Abl1 – Tyrosine-protein kinase, Rattus norvegicus

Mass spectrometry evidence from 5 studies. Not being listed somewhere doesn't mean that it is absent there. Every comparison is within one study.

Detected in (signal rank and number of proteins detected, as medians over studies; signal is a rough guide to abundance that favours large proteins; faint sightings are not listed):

heart primordium [rank 4200 of 7200 (1 study)]
glomerulus [rank 4000 of 6200 (1 study)]
neurointermediate lobe of pituitary [rank 4500 of 7400 (2 studies, 3900 to 5100)]
INS-1E cells [rank 5500 of 10000 (1 study)]